**Protein content of nuclear extracts from SMARCA4-knockout human HAP1 cells carrying a degradable SMARCA2 (vehicle control) (1 to 175 of 1050)**

SMARCA4 (BRG1) and SMARCA2 (BRM) are alternative ATPases of the BAF chromatin remodelling complex, and cells that lack SMARCA4 depend on SMARCA2, a synthetic lethal relationship. These near-haploid HAP1 cells have SMARCA4 knocked out and carry a dTAG knock-in on SMARCA2, so that a dTAG ligand can trigger rapid degradation of the remaining ATPase. This sample shows the nuclear proteins of these cells after treatment with the DMSO vehicle only.

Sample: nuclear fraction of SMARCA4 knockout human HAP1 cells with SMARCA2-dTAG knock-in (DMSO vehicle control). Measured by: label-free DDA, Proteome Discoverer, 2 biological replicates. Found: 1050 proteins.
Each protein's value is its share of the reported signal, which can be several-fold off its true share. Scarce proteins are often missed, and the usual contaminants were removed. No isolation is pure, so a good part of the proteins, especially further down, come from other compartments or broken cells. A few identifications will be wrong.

gene	accession	protein	amount (%)	annotated in
HNRNPA2B1	P22626	Heterogeneous nuclear ribonucleoproteins A2/B1	5.5	nucleus and nucleoplasm
NPM1	P06748	Nucleophosmin	3.7	nucleus and nucleolus
HNRNPA1	P09651	Heterogeneous nuclear ribonucleoprotein A1	3.3	nucleus and cytoplasm
NCL	P19338	Nucleolin	3.3	nucleus and nucleolus
HNRNPA3	P51991	Heterogeneous nuclear ribonucleoprotein A3	2	nucleus
PRKDC	P78527	DNA-dependent protein kinase catalytic subunit	2	nucleus and nucleolus
PARP1	P09874	Poly [ADP-ribose] polymerase 1	1.7	chromosome and nucleus
DHX9	Q08211	ATP-dependent RNA helicase A	1.7	nucleus and nucleoplasm
HNRNPK	P61978	Heterogeneous nuclear ribonucleoprotein K	1.7	cytoplasm and nucleus
NONO	Q15233	Non-POU domain-containing octamer-binding protein	1.5	nucleus and nucleolus
HNRNPU	Q00839	Heterogeneous nuclear ribonucleoprotein U	1.4	nucleus and chromosome
SFPQ	P23246	Splicing factor, proline- and glutamine-rich	1.4	nucleus and cytoplasm
HNRNPL	P14866	Heterogeneous nuclear ribonucleoprotein L	1.1	nucleus and nucleoplasm
DDX5	P17844	Probable ATP-dependent RNA helicase DDX5	1.1	nucleus and nucleolus
FLNA	P21333	Filamin-A	1	cytoplasm and cell cortex
ILF3	Q12906	Interleukin enhancer-binding factor 3	1	nucleus and nucleolus
HNRNPM	P52272	Heterogeneous nuclear ribonucleoprotein M	0.98	nucleus and nucleolus
MKI67	P46013	Proliferation marker protein Ki-67	0.94	chromosome and nucleus
TOP1	P11387	DNA topoisomerase 1	0.79	nucleus and nucleolus
SRSF1	Q07955	Serine/arginine-rich splicing factor 1	0.78	cytoplasm and nucleus
DDX21	Q9NR30	Nucleolar RNA helicase 2	0.76	nucleus and nucleolus
DDX17	Q92841	Probable ATP-dependent RNA helicase DDX17	0.73	nucleus and nucleolus
SPTAN1	Q13813	Spectrin alpha chain, non-erythrocytic 1	0.68	cytoplasm and cytoskeleton
SNRNP200	O75643	U5 small nuclear ribonucleoprotein 200 kDa helicase	0.65	nucleus
GTF2I	P78347	General transcription factor II-I	0.62	cytoplasm and nucleus
PRPF8	Q6P2Q9	Pre-mRNA-processing-splicing factor 8	0.61	nucleus
HNRNPAB	Q99729	Heterogeneous nuclear ribonucleoprotein A/B	0.59	nucleus and cytoplasm
HNRNPC	P07910	Heterogeneous nuclear ribonucleoproteins C1/C2	0.57	nucleus
RBMX	P38159	RNA-binding motif protein, X chromosome	0.56	nucleus
MATR3	P43243	Matrin-3	0.54	nucleus
RPS3A	P61247	Small ribosomal subunit protein eS1	0.53	cytoplasm and nucleus
THRAP3	Q9Y2W1	Thyroid hormone receptor-associated protein 3	0.53	nucleus and nucleoplasm
MAP4	P27816	Microtubule-associated protein 4	0.53	cytoplasm and cytoskeleton
ILF2	Q12905	Interleukin enhancer-binding factor 2	0.52	nucleus and nucleolus
ELAVL1	Q15717	ELAV-like protein 1	0.51	cytoplasm and nucleus
SPTBN1	Q01082	Spectrin beta chain, non-erythrocytic 1	0.51	cytoplasm and cytoskeleton
SF3B3	Q15393	Splicing factor 3B subunit 3	0.51	nucleus
NUMA1	Q14980	Nuclear mitotic apparatus protein 1	0.5	nucleus and nucleoplasm
TOP2A	P11388	DNA topoisomerase 2-alpha	0.45	cytoplasm and nucleus
FUS	P35637	RNA-binding protein FUS	0.45	nucleus
HNRNPR	O43390	Heterogeneous nuclear ribonucleoprotein R	0.44	nucleus and microsome
HNRNPDL	O14979	Heterogeneous nuclear ribonucleoprotein D-like	0.44	nucleus and cytoplasm
SRSF7	Q16629	Serine/arginine-rich splicing factor 7	0.43	nucleus and cytoplasm
HNRNPH3	P31942	Heterogeneous nuclear ribonucleoprotein H3	0.43	nucleus
HNRNPD	Q14103	Heterogeneous nuclear ribonucleoprotein D0	0.43	nucleus and cytoplasm
PPIB	P23284	Peptidyl-prolyl cis-trans isomerase B	0.41	virion and endoplasmic reticulum
ACIN1	Q9UKV3	Apoptotic chromatin condensation inducer in the nucleus	0.4	nucleus and nucleoplasm
BCLAF1	Q9NYF8	Bcl-2-associated transcription factor 1	0.39	cytoplasm and nucleus
DDX3X	O00571	ATP-dependent RNA helicase DDX3X	0.39	cell membrane and nucleus
H4C1	P62805	Histone H4	0.38	nucleus and chromosome
XRCC6	P12956	X-ray repair cross-complementing protein 6	0.37	nucleus and chromosome
MDC1	Q14676	Mediator of DNA damage checkpoint protein 1	0.37	nucleus and chromosome
ALYREF	Q86V81	THO complex subunit 4	0.37	nucleus and cytoplasm
EFTUD2	Q15029	116 kDa U5 small nuclear ribonucleoprotein component	0.37	nucleus
PRPF19	Q9UMS4	Pre-mRNA-processing factor 19	0.36	nucleus and nucleoplasm
DEK	P35659	Protein DEK	0.34	nucleus
SRSF9	Q13242	Serine/arginine-rich splicing factor 9	0.34	nucleus
SUPT16H	Q9Y5B9	FACT complex subunit SPT16	0.34	nucleus and chromosome
KHDRBS1	Q07666	KH domain-containing, RNA-binding, signal transduction-associated protein 1	0.33	nucleus and cytoplasm
RBM14	Q96PK6	RNA-binding protein 14	0.31	nucleus and nucleolus
HNRNPA0	Q13151	Heterogeneous nuclear ribonucleoprotein A0	0.31	nucleus
TPR	P12270	Nucleoprotein TPR	0.3	nucleus and nuclear pore complex
TCOF1	Q13428	Treacle protein	0.29	nucleus and nucleolus
ATP5F1B	P06576	ATP synthase F(1) complex subunit beta, mitochondrial	0.28	mitochondrion
RCC1	P18754	Regulator of chromosome condensation	0.28	nucleus and chromosome
ATP5F1A	P25705	ATP synthase F(1) complex subunit alpha, mitochondrial	0.28	mitochondrion and cell membrane
SRSF3	P84103	Serine/arginine-rich splicing factor 3	0.27	nucleus and cytoplasm
PRPF6	O94906	Pre-mRNA-processing factor 6	0.27	nucleus and nucleoplasm
PSIP1	O75475	PC4 and SFRS1-interacting protein	0.27	nucleus
ACTC1	P68032	Actin, alpha cardiac muscle 1	0.27	cytoplasm and cytoskeleton
DHX15	O43143	ATP-dependent RNA helicase DHX15	0.27	nucleus and nucleolus
DYNC1H1	Q14204	Cytoplasmic dynein 1 heavy chain 1	0.27	cytoplasm and cytoskeleton
SNRPD3	P62318	Small nuclear ribonucleoprotein Sm D3	0.26	cytoplasm and cytosol
HSPA8	P11142	Heat shock cognate 71 kDa protein	0.26	cytoplasm and melanosome
PTBP1	P26599	Polypyrimidine tract-binding protein 1	0.26	nucleus
DDX23	Q9BUQ8	Probable ATP-dependent RNA helicase DDX23	0.25	nucleus and chromosome
SRRM2	Q9UQ35	Serine/arginine repetitive matrix protein 2	0.25	nucleus
SF3B1	O75533	Splicing factor 3B subunit 1	0.25	nucleus
NAT10	Q9H0A0	RNA cytidine acetyltransferase	0.25	nucleus and nucleolus
SNRNP70	P08621	U1 small nuclear ribonucleoprotein 70 kDa	0.25	nucleus and nucleoplasm
MYBBP1A	Q9BQG0	Myb-binding protein 1A	0.25	cytoplasm and nucleus
FBL	P22087	rRNA 2'-O-methyltransferase fibrillarin	0.25	nucleus and nucleolus
ACTN4	O43707	Alpha-actinin-4	0.24	nucleus and cytoplasm
SAFB	Q15424	Scaffold attachment factor B1	0.24	nucleus
PDCD11	Q14690	Protein RRP5 homolog	0.24	nucleus and nucleolus
SRRT	Q9BXP5	Serrate RNA effector molecule homolog	0.24	nucleus and nucleoplasm
MYH10	P35580	Myosin-10	0.24	cell projection and lamellipodium
NOLC1	Q14978	Nucleolar and coiled-body phosphoprotein 1	0.23	nucleus and nucleolus
HP1BP3	Q5SSJ5	Heterochromatin protein 1-binding protein 3	0.22	nucleus and chromosome
RAN	P62826	GTP-binding nuclear protein Ran	0.22	nucleus and cytoplasm
ERH	P84090	Enhancer of rudimentary homolog	0.22	nucleus
XRCC5	P13010	X-ray repair cross-complementing protein 5	0.21	nucleus and nucleolus
LRPPRC	P42704	Leucine-rich PPR motif-containing protein, mitochondrial	0.21	mitochondrion and nucleus
DDX18	Q9NVP1	ATP-dependent RNA helicase DDX18	0.21	nucleus and nucleolus
RRP1B	Q14684	Ribosomal RNA processing protein 1 homolog B	0.21	nucleus and nucleolus
SSRP1	Q08945	FACT complex subunit SSRP1	0.2	nucleus and nucleolus
PNN	Q9H307	Pinin	0.2	nucleus and cell junction
RSL1D1	O76021	Ribosomal L1 domain-containing protein 1	0.2	nucleus and nucleolus
CALD1	Q05682	Caldesmon	0.2	cytoplasm and cytoskeleton
HNRNPH1	P31943	Heterogeneous nuclear ribonucleoprotein H	0.2	nucleus and nucleoplasm
H1-2	P16403	Histone H1.2	0.19	nucleus and chromosome
RPLP2	P05387	Large ribosomal subunit protein P2	0.19	
DKC1	O60832	H/ACA ribonucleoprotein complex subunit DKC1	0.19	nucleus and nucleolus
EWSR1	Q01844	RNA-binding protein EWS	0.19	nucleus and cytoplasm
RBM25	P49756	RNA-binding protein 25	0.19	nucleus and cytoplasm
RPL4	P36578	Large ribosomal subunit protein uL4	0.19	cytoplasm
NOP58	Q9Y2X3	Nucleolar protein 58	0.18	nucleus and nucleolus
NOP56	O00567	Nucleolar protein 56	0.18	nucleus and nucleolus
RPL7A	P62424	Large ribosomal subunit protein eL8	0.17	cytoplasm
CLTC	Q00610	Clathrin heavy chain 1	0.17	cytoplasmic vesicle membrane and membrane
DBN1	Q16643	Drebrin	0.17	cytoplasm and cell projection
SYNCRIP	O60506	Heterogeneous nuclear ribonucleoprotein Q	0.17	cytoplasm and microsome
SART1	O43290	U4/U6.U5 tri-snRNP-associated protein 1	0.17	nucleus
EIF4A3	P38919	Eukaryotic initiation factor 4A-III	0.17	nucleus and cytoplasm
SNRPD2	P62316	Small nuclear ribonucleoprotein Sm D2	0.17	cytoplasm and cytosol
PRPF40A	O75400	Pre-mRNA-processing factor 40 homolog A	0.17	nucleus
TCERG1	O14776	Transcription elongation regulator 1	0.16	nucleus
UBTF	P17480	Nucleolar transcription factor 1	0.16	nucleus and nucleolus
MYH9	P35579	Myosin-9	0.16	cytoplasm and cytoskeleton
ZNF326	Q5BKZ1	DBIRD complex subunit ZNF326	0.16	nucleus
RPL5	P46777	Large ribosomal subunit protein uL18	0.16	cytoplasm and nucleus
SARNP	P82979	SAP domain-containing ribonucleoprotein	0.16	nucleus
SF3B2	Q13435	Splicing factor 3B subunit 2	0.16	nucleus
KPNA2	P52292	Importin subunit alpha-1	0.16	cytoplasm and nucleus
SMU1	Q2TAY7	WD40 repeat-containing protein SMU1	0.16	cytoplasm and nucleus
SLTM	Q9NWH9	SAFB-like transcription modulator	0.16	nucleus
DNMT1	P26358	DNA (cytosine-5)-methyltransferase 1	0.16	nucleus
SF3A1	Q15459	Splicing factor 3A subunit 1	0.16	nucleus
CDC5L	Q99459	Cell division cycle 5-like protein	0.15	nucleus and cytoplasm
BAZ1B	Q9UIG0	Tyrosine-protein kinase BAZ1B	0.15	nucleus
ZFR	Q96KR1	Zinc finger RNA-binding protein	0.15	nucleus and cytoplasm
HMGA1	P17096	High mobility group protein HMG-I/HMG-Y	0.15	nucleus and chromosome
TRA2B	P62995	Transformer-2 protein homolog beta	0.15	nucleus
TUBB	P07437	Tubulin beta chain	0.15	cytoplasm and cytoskeleton
SNRNP40	Q96DI7	U5 small nuclear ribonucleoprotein 40 kDa protein	0.15	nucleus
PDS5A	Q29RF7	Sister chromatid cohesion protein PDS5 homolog A	0.15	nucleus
SMARCA5	O60264	SWI/SNF-related matrix-associated actin-dependent regulator of chromatin subfamily A member 5	0.14	nucleus and chromosome
HDGFL2	Q7Z4V5	Hepatoma-derived growth factor-related protein 2	0.14	nucleus and cytoplasm
NOP2	P46087	28S rRNA (cytosine(4447)-C(5))-methyltransferase	0.14	nucleus and nucleolus
SNRPB	P14678	Small nuclear ribonucleoprotein-associated proteins B and B'	0.13	cytoplasm and cytosol
RBM10	P98175	RNA-binding protein 10	0.13	nucleus
API5	Q9BZZ5	Apoptosis inhibitor 5	0.13	nucleus and cytoplasm
RPL22	P35268	Large ribosomal subunit protein eL22	0.13	cytoplasm
BUB3	O43684	Mitotic checkpoint protein BUB3	0.13	nucleus and chromosome
SNU13	P55769	NHP2-like protein 1	0.13	nucleus and nucleolus
SNRPA	P09012	U1 small nuclear ribonucleoprotein A	0.13	nucleus
ZNF638	Q14966	Zinc finger protein 638	0.13	nucleus
RPL23A	P62750	Large ribosomal subunit protein uL23	0.13	cytoplasm and nucleus
RPL3	P39023	Large ribosomal subunit protein uL3	0.12	nucleus and nucleolus
CORO1C	Q9ULV4	Coronin-1C	0.12	cell membrane and cell projection
U2SURP	O15042	U2 snRNP-associated SURP motif-containing protein	0.12	nucleus
SMCHD1	A6NHR9	Structural maintenance of chromosomes flexible hinge domain-containing protein 1	0.12	chromosome
SAP18	O00422	Histone deacetylase complex subunit SAP18	0.12	nucleus and cytoplasm
FLNB	O75369	Filamin-B	0.12	cytoplasm and cell cortex
LYAR	Q9NX58	Cell growth-regulating nucleolar protein	0.12	nucleus and nucleolus
POLDIP3	Q9BY77	Polymerase delta-interacting protein 3	0.12	nucleus and cytoplasm
PHF6	Q8IWS0	PHD finger protein 6	0.12	nucleus and nucleolus
YLPM1	P49750	YLP motif-containing protein 1	0.12	nucleus
DDX1	Q92499	ATP-dependent RNA helicase DDX1	0.12	nucleus and cytoplasm
RPL7	P18124	Large ribosomal subunit protein uL30	0.12	cytoplasm
HSPD1	P10809	60 kDa heat shock protein, mitochondrial	0.12	mitochondrion
H3-3A	P84243	Histone H3.3	0.12	nucleus and chromosome
SNRPD1	P62314	Small nuclear ribonucleoprotein Sm D1	0.12	cytoplasm and cytosol
HMMR	O75330	Hyaluronan mediated motility receptor	0.11	cell surface and cytoplasm
H1-10	Q92522	Histone H1.10	0.11	nucleus and chromosome
TPX2	Q9ULW0	Targeting protein for Xklp2	0.11	nucleus and cytoplasm
EEF1A1	P68104	Elongation factor 1-alpha 1	0.11	cytoplasm and nucleus
MCM7	P33993	DNA replication licensing factor MCM7	0.11	nucleus and chromosome
POLR1A	O95602	DNA-directed RNA polymerase I subunit RPA1	0.11	nucleus and nucleolus
MCM2	P49736	DNA replication licensing factor MCM2	0.11	nucleus and chromosome
MCM5	P33992	DNA replication licensing factor MCM5	0.11	nucleus and chromosome
RPS3	P23396	Small ribosomal subunit protein uS3	0.11	cytoplasm and nucleus
PPP1R12A	O14974	Protein phosphatase 1 regulatory subunit 12A	0.11	cytoplasm and cytoskeleton
RUVBL2	Q9Y230	RuvB-like 2	0.11	nucleus and nucleoplasm
HMGB2	P26583	High mobility group protein B2	0.1	nucleus and chromosome

RNA-binding hnRNPs, nucleophosmin, nucleolin, PARP1 and DNA-PK head the list, consistent with a nuclear extract. Cytoskeletal proteins such as filamin A and the spectrins, and a ribosomal protein, are also abundant, indicating some carry-over from the cytoplasm.